NUDT3 – Diphosphoinositol polyphosphate phosphohydrolase 1, Homo sapiens (entries 1 to 261 of 522)

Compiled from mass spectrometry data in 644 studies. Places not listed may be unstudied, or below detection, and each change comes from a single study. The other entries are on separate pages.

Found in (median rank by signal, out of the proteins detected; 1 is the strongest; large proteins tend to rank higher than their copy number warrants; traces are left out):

- telencephalic organoids: no. 580 of 5900 (1 study)
- striatum: no. 220 of 840 (1 study)
- subplate: no. 240 of 830 (1 study)
- dentate gyrus: no. 600 of 4900 (1 study)
- neurons: no. 670 of 5800 (1 study)
- brainstem: no. 580 of 4000 (1 study)
- brain organoids (Homo sapiens with Oropouche virus): no. 690 of 5200 (1 study)
- entorhinal cortex: no. 670 of 4800 (1 study)
- substantia nigra: no. 700 of 5000 (2 studies, 580 to 830)
- iPSC-derived midbrain dopaminergic neurons: no. 840 of 6800 (2 studies, 720 to 960)
- perirhinal cortex: no. 730 of 4900 (1 study)
- double-positive cells: no. 800 of 5800 (1 study)
- CA1 region of hippocampus: no. 780 of 5300 (1 study)
- cerebellar cortex: no. 310 of 790 (1 study)
- cerebral cortex: no. 760 of 4600 (6 studies, 330 to 1200)
- differentiated neural progenitor cells: no. 870 of 5900 (1 study)
- brain: no. 770 of 4300 (4 studies, 430 to 1100)
- mobilized peripheral blood CD34+ cells: no. 1100 of 8300 (1 study)
- lateral ganglionic eminence: no. 340 of 770 (1 study)
- cerebellar white matter: no. 360 of 890 (1 study)
- cerebral organoids: no. 1000 of 7200 (4 studies, 670 to 2000)
- medulla oblongata: no. 680 of 2900 (1 study)
- dorsal subventricular zone: no. 370 of 770 (1 study)
- medial ganglionic eminence: no. 380 of 760 (1 study)
- white matter: no. 770 of 3100 (4 studies, 600 to 2800)
- frontal cortex: no. 890 of 3900 (4 studies, 440 to 1200)
- KURAMOCHI cells: no. 1000 of 5100 (1 study)
- teratoma: no. 860 of 3400 (1 study)
- temporal lobe: no. 900 of 3800 (1 study)
- spinal cord: no. 430 of 820 (1 study)
- leukemic stem/progenitor cells: no. 1300 of 7800 (1 study)
- olfactory bulb: no. 850 of 3000 (2 studies, 660 to 1000)
- midbrain organoids: no. 1000 of 4400 (2 studies, 850 to 1200)
- skeletal muscle: no. 1000 of 4200 (3 studies, 440 to 1100)
- hippocampal graft (Homo sapiens with Mus musculus): no. 1400 of 7600 (1 study)
- parietal cortex: no. 970 of 3700 (1 study)
- melanoma: no. 1400 of 7300 (3 studies, 990 to 3600)
- iPSC-derived cortical neurons: no. 1200 of 5500 (2 studies, 1200 to 1300)
- occipital cortex: no. 1000 of 3800 (1 study)
- medulloblastoma tumor: no. 1600 of 8300 (1 study)
- BT-474 cells: no. 1400 of 6100 (3 studies, 460 to 2100)
- OVSAHO cells: no. 1200 of 5000 (1 study)
- induced neurons: no. 1400 of 6400 (5 studies, 540 to 3600)
- IGROV1 cells: no. 1300 of 5200 (1 study)
- chronic lymphocytic leukemia cells: no. 1100 of 3800 (3 studies, 880 to 2400)
- 2-cell embryo: no. 1400 of 6100 (1 study)
- Purkinje cells: no. 1100 of 3400 (1 study)
- SU-DIPGXIII cells: no. 940 of 2600 (1 study)
- MO3.13 cells: no. 1100 of 3200 (1 study)
- K562 cells: no. 1600 of 6900 (17 studies, middle half 1400 to 3100)
- intermediate monocytes: no. 1200 of 4100 (1 study)
- differentiated neurons: no. 1100 of 3200 (1 study)
- iPSC-derived neurons: no. 1600 of 6900 (5 studies, 620 to 3300)
- prefrontal cortex: no. 770 of 1600 (3 studies, 430 to 1600)
- temporal cortex: no. 1300 of 4800 (2 studies, 1300 to 1400)
- SW620 cells: no. 1600 of 6800 (3 studies, 1400 to 1900)
- platelets: no. 1100 of 3500 (4 studies, 380 to 1700)
- H441 cells: no. 1700 of 7700 (2 studies, 1600 to 1800)
- rectal cancer: no. 1200 of 4000 (1 study)
- ES-2 cells: no. 1400 of 4800 (1 study)
- lymphoma cell lines: no. 1900 of 9100 (1 study)
- DU145 cells: no. 1500 of 6200 (2 studies, 1500 to 1600)
- HEL cells: no. 1500 of 5500 (1 study)
- germinal vesicle oocytes: no. 1600 of 6000 (1 study)
- sperm: no. 1700 of 6800 (2 studies, 830 to 2500)
- medulloblastoma: no. 1800 of 7700 (2 studies, 1600 to 2000)
- anterior lens capsule: no. 1500 of 5500 (1 study)
- iPSC-derived astrocytes: no. 1700 of 6900 (2 studies, 1400 to 2000)
- MEG-01 cells: no. 1800 of 7300 (2 studies, 1300 to 2300)
- Hs 578T cells: no. 1600 of 5500 (1 study)
- frontal lobe: no. 1200 of 3000 (1 study)
- articular chondrocytes: no. 1800 of 7200 (1 study)
- iPSC-derived midbrain progenitor cells: no. 1800 of 6700 (1 study)
- microglia: no. 1800 of 7200 (1 study)
- cortical plate: no. 1100 of 2600 (1 study)
- SK-MEL-2 cells: no. 1800 of 6600 (1 study)
- pancreatic islets: no. 1800 of 6900 (1 study)
- A2780 cells: no. 1900 of 7300 (3 studies, 1200 to 3900)
- left ventricle myocardium: no. 1200 of 2800 (1 study)
- cerebellum: no. 1400 of 3700 (5 studies, 660 to 2100)
- patient-derived glioblastoma cells: no. 1400 of 4100 (1 study)
- NCI-H2030 cells: no. 1700 of 5600 (2 studies, 980 to 2400)
- H1299 cells: no. 1900 of 7300 (3 studies, 690 to 2400)
- middle temporal gyrus: no. 1300 of 3200 (1 study)
- NCI-H1975 cells: no. 2000 of 7900 (1 study)
- AML blasts: no. 1700 of 5800 (2 studies, 600 to 2900)
- BT-549 cells: no. 1800 of 5900 (4 studies, 920 to 3500)
- MV4-11 cells: no. 1900 of 6700 (5 studies, 1800 to 2200)
- blood neutrophils: no. 1500 of 3900 (8 studies, middle half 1100 to 1800)
- DAOY cells: no. 1800 of 5900 (2 studies, 700 to 2900)
- LGG275 astrocytoma cells: no. 1700 of 5300 (1 study)
- skull: no. 1700 of 5100 (1 study)
- blood platelets: no. 1300 of 3200 (3 studies, 1100 to 2000)
- LPS141 cells: no. 1900 of 6600 (1 study)
- olfactory mucosa: no. 1400 of 3300 (1 study)
- amygdala: no. 1000 of 1700 (1 study)
- COR-L24 cells: no. 2200 of 8500 (1 study)
- choroid plexus organoids: no. 1900 of 6300 (1 study)
- vertebra: no. 1800 of 5700 (1 study)
- SK-MEL-147 cells: no. 2200 of 8000 (1 study)
- H460 cells: no. 2000 of 6500 (1 study)
- liver metastasis: no. 2100 of 7000 (1 study)
- prostate cancer cells: no. 2400 of 9600 (1 study)
- femoral artery: no. 1500 of 3600 (1 study)
- peripheral blood leukocytes: no. 1600 of 4100 (1 study)
- soleus muscle: no. 1500 of 3600 (1 study)
- CaOV3 cells: no. 1800 of 5000 (1 study)
- sensorimotor cortex: no. 1400 of 3200 (1 study)
- hippocampus: no. 1700 of 4200 (3 studies, 750 to 2200)
- iPSC-derived dopaminergic neurons: no. 2400 of 8800 (1 study)
- NB1 cells: no. 2300 of 8300 (2 studies, 1700 to 3000)
- THP-1 macrophages (Homo sapiens with Vaccinia virus): no. 2200 of 7200 (1 study)
- high-grade glioma: no. 1700 of 4600 (1 study)
- jejunal enteroids: no. 2100 of 6700 (1 study)
- low-density neutrophils: no. 1500 of 3100 (1 study)
- WaGa cells (Homo sapiens with Merkel cell polyomavirus): no. 1700 of 4200 (1 study)
- SH-SY5Y cells: no. 2300 of 7500 (12 studies, middle half 2000 to 2800)
- iPSC-derived neuronal cells: no. 2300 of 7600 (1 study)
- Jurkat cells: no. 2100 of 6500 (13 studies, middle half 1800 to 3100)
- iPSC-derived microglia: no. 2200 of 6700 (2 studies, 1900 to 2400)
- head and neck squamous cell carcinoma tumor: no. 2500 of 9200 (1 study)
- neural progenitor cells: no. 2100 of 6500 (2 studies, 1100 to 3100)
- LS174T cells: no. 2100 of 6000 (1 study)
- NCI-H660 cells: no. 2600 of 9500 (1 study)
- NIH:OVCAR-3 cells: no. 1900 of 4900 (1 study)
- THP-1 cells: no. 2100 of 5900 (11 studies, middle half 1700 to 2500)
- trigeminal ganglion: no. 1300 of 2300 (1 study)
- neuroepithelial stem cells: no. 1500 of 3200 (1 study)
- Ramos cells: no. 2200 of 6600 (3 studies, 1800 to 4600)
- hTERT RPE-1 cells: no. 2100 of 6100 (2 studies, 1900 to 2300)
- T cells: no. 1800 of 4600 (4 studies, 1400 to 2900)
- bronchoalveolar lavage fluid: no. 1200 of 2000 (3 studies, 700 to 3100)
- LUHMES cells: no. 1900 of 4700 (2 studies, 1300 to 2400)
- bone marrow: no. 1200 of 1900 (1 study)
- diffuse intrinsic pontine glioma cells: no. 1700 of 3800 (1 study)
- lung adenocarcinoma cells: no. 2300 of 7100 (2 studies, 1900 to 2800)
- BE(2)-C cells: no. 2400 of 7400 (1 study)
- motor cortex: no. 1500 of 3000 (1 study)
- MKL-1 cells (Homo sapiens with Merkel cell polyomavirus): no. 1800 of 3900 (1 study)
- interventricular septum: no. 2100 of 5400 (1 study)
- cholangiocytes: no. 2500 of 7500 (1 study)
- neural stem cells: no. 2600 of 8400 (2 studies, 1900 to 3400)
- CD34+ hematopoietic stem/progenitor cells: no. 2400 of 7000 (1 study)
- TEX cells: no. 2400 of 6800 (1 study)
- endometrium: no. 1800 of 4000 (1 study)
- skin fibroblasts: no. 2000 of 5000 (2 studies, 1600 to 2500)
- meninges: no. 1500 of 2800 (2 studies, 1400 to 1600)
- DLD-1 cells: no. 2800 of 9300 (2 studies, 1500 to 4000)
- KARPAS-45 cells: no. 1700 of 3400 (1 study)
- NCI-H292 cells: no. 2200 of 6000 (1 study)
- skin tumor: no. 2300 of 6500 (1 study)
- HEK293 Flp-In cells: no. 2600 of 8400 (1 study)
- skin: no. 2000 of 5000 (4 studies, 1600 to 3700)
- HEK293 cells: no. 2500 of 7100 (21 studies, middle half 2000 to 3100)
- HUVEC: no. 2700 of 8500 (3 studies, 2200 to 3600)
- KM12SM cells: no. 2400 of 6700 (1 study)
- Ishikawa cells: no. 2200 of 5400 (2 studies, 1700 to 2600)
- monocytes: no. 1400 of 2300 (1 study)
- SK-OV-3 cells: no. 2100 of 4900 (2 studies, 1400 to 2700)
- AML cells: no. 2300 of 5800 (4 studies, 1400 to 3600)
- pelvis: no. 2200 of 5400 (1 study)
- cancer cell lines: no. 2400 of 6600 (1 study)
- adrenal gland: no. 2500 of 6900 (2 studies, 1200 to 3800)
- mammary epithelial and breast cancer cell lines: no. 2000 of 4300 (1 study)
- LOUCY cells: no. 1800 of 3600 (1 study)
- THP-1 macrophages: no. 2100 of 4900 (5 studies, 1500 to 2500)
- monocyte-derived macrophages: no. 2100 of 5000 (4 studies, 1800 to 2700)
- OECM-1 cells: no. 2500 of 6700 (1 study)
- ALL-SIL cells: no. 1700 of 3300 (1 study)
- THP-1 cells (Homo sapiens with Mycobacterium marinum): no. 1700 of 3100 (1 study)
- SW480 cells: no. 2600 of 7400 (4 studies, 2200 to 6000)
- stem cell-derived cardiomyocyte aggregates: no. 1900 of 4000 (1 study)
- brainstem organoids: no. 1700 of 3000 (1 study)
- SK-N-BE(2)-C cells: no. 2100 of 4700 (1 study)
- cortical organoids: no. 2100 of 4900 (4 studies, 1500 to 4100)
- BT40 cells: no. 2100 of 4600 (1 study)
- HEK293T cells: no. 2500 of 6800 (18 studies, middle half 1800 to 3200)
- SK-N-BE(2) cells: no. 2700 of 7600 (1 study)
- HLE-B3 cells: no. 2100 of 4600 (1 study)
- colorectal tumor: no. 3100 of 10000 (1 study)
- kidney: no. 2500 of 6400 (1 study)
- Panc-1 cells: no. 2500 of 6600 (5 studies, 1600 to 2900)
- hepatocyte spheroids: no. 1800 of 3200 (1 study)
- myocardium: no. 1700 of 2800 (1 study)
- HFF-1 cells: no. 2500 of 6500 (2 studies, 2400 to 2600)
- OCI-AML3 cells: no. 1900 of 3500 (2 studies, 1600 to 2100)
- PC-3 cells: no. 2700 of 7200 (4 studies, 2200 to 3300)
- left ventricle: no. 2500 of 6200 (3 studies, 1600 to 2800)
- HSB-2 cells: no. 1800 of 3300 (1 study)
- U1 cells (Homo sapiens with Human immunodeficiency virus 1): no. 2600 of 6400 (1 study)
- neutrophils: no. 1800 of 3100 (4 studies, 1300 to 3000)
- P12-ICHIKAWA cells: no. 1800 of 3300 (1 study)
- ovarian tumor: no. 2800 of 7700 (2 studies, 2400 to 3200)
- HL-60 cells: no. 2400 of 5600 (2 studies, 1500 to 3300)
- OCI cells: no. 1700 of 2900 (1 study)
- AC16 cells: no. 2600 of 6500 (2 studies, 2300 to 2800)
- THP-1 cells (Homo sapiens with Semliki Forest virus): no. 2300 of 4900 (1 study)
- colon cancer cells: no. 2500 of 6100 (1 study)
- A375 cells: no. 2900 of 8000 (5 studies, 2300 to 5400)
- ventricular zone: no. 1600 of 2600 (1 study)
- umbilical vein endothelial cells: no. 2500 of 6200 (2 studies, 1900 to 3200)
- glioblastoma cells: no. 2800 of 7200 (3 studies, 1800 to 3600)
- iPSC-derived macrophages: no. 2400 of 5300 (3 studies, 2100 to 3200)
- KM12C cells: no. 2700 of 6800 (1 study)
- coronary artery endothelial cells: no. 2300 of 4800 (1 study)
- Kasumi-1 cells: no. 2100 of 4300 (2 studies, 1200 to 3100)
- jejunal mucosa: no. 2600 of 6400 (1 study)
- EA.hy926 cells: no. 2900 of 7900 (2 studies, 2800 to 3000)
- endothelial colony forming cells: no. 3000 of 8300 (1 study)
- MM.1S cells: no. 2800 of 6900 (4 studies, 2300 to 5100)
- LX-2 cells: no. 2800 of 7300 (2 studies, 2600 to 3000)
- EGI-1 cells: no. 2500 of 5800 (1 study)
- SUM159PT cells: no. 2800 of 6800 (2 studies, 1500 to 4100)
- BLM cells: no. 3000 of 7700 (1 study)
- QBI-293 cells: no. 2800 of 7000 (1 study)
- OV81.2 cells: no. 2900 of 7200 (1 study)
- blastocyst: no. 2600 of 5800 (1 study)
- MCF-7 cells: no. 2800 of 6600 (15 studies, middle half 1800 to 4100)
- U937 cells: no. 2800 of 6400 (3 studies, 2100 to 4100)
- dorsolateral prefrontal cortex: no. 1800 of 2800 (1 study)
- liver endothelial cells: no. 3200 of 8400 (1 study)
- 1321N1 cells: no. 3600 of 11000 (1 study)
- LNCaP AI cells: no. 2900 of 6700 (1 study)
- HMy2.C1R cells: no. 3100 of 7700 (1 study)
- iPSC-derived cardiomyocyte differentiation culture: no. 2300 of 4400 (1 study)
- PeTa cells: no. 2100 of 3700 (1 study)
- aortic endothelial cells: no. 3200 of 8600 (1 study)
- HepG2 cells: no. 3000 of 7400 (14 studies, middle half 2200 to 3400)
- MCF10A cells: no. 3200 of 8300 (2 studies, 2300 to 4100)
- tear fluid: no. 1900 of 2900 (2 studies, 1600 to 2100)
- fibroblasts: no. 3000 of 7300 (3 studies, 2300 to 4000)
- heart: no. 2300 of 4300 (2 studies, 2300 to 2400)
- pheochromocytoma cells: no. 2100 of 3600 (1 study)
- HT-29 cells: no. 3200 of 8300 (4 studies, 1300 to 3900)
- glioma stem cells: no. 3300 of 8500 (2 studies, 2300 to 4300)
- TT cells: no. 3200 of 8100 (1 study)
- lentoid bodies: no. 3300 of 8700 (1 study)
- RERF-LC-KJ cells: no. 2000 of 3300 (1 study)
- MOLT-16 cells: no. 2100 of 3400 (1 study)
- MDA-MB-468 cells: no. 2900 of 6700 (3 studies, 2500 to 4400)
- brain endothelial cells: no. 3300 of 8500 (1 study)
- HEK293A cells: no. 2400 of 4400 (1 study)
- KM12L4a cells: no. 2700 of 5600 (1 study)
- aortic valve: no. 2200 of 3800 (1 study)
- Calu-3 cells (Homo sapiens with Severe acute respiratory syndrome coronavirus 2): no. 3100 of 7400 (3 studies, 2300 to 3800)
- Calu-3 cells: no. 3100 of 7400 (2 studies, 2100 to 4200)
- HPB-ALL cells: no. 2100 of 3200 (1 study)
- SNU-C5 cells (Homo sapiens with Escherichia coli): no. 3500 of 9100 (1 study)
- prostate cancer organoids: no. 3100 of 7100 (1 study)
- UM-UC-3 cells: no. 2400 of 4100 (2 studies, 2100 to 2600)
- T-REx-293 cells: no. 3500 of 8900 (1 study)
- trophectoderm-like cells: no. 3400 of 8600 (1 study)
- pancreatic duct-like organoids: no. 2600 of 5200 (2 studies, 2000 to 3300)
- brain microvascular endothelial cells: no. 2600 of 4900 (3 studies, 2300 to 4400)
- fibroblasts (Homo sapiens with Murine respirovirus): no. 3100 of 7300 (1 study)
- cartilage chondrocytes: no. 2100 of 3100 (1 study)
- mature monocyte-derived dendritic cells (Homo sapiens with human herpesvirus 1): no. 2300 of 3800 (1 study)
- CCRF-CEM cells: no. 2200 of 3600 (1 study)
- iPSC-derived neural cells: no. 3400 of 8300 (1 study)
- MDA-MB-231 cells: no. 2800 of 5700 (20 studies, middle half 2200 to 3700)
- LNCaP cells: no. 3000 of 6400 (4 studies, 2200 to 3800)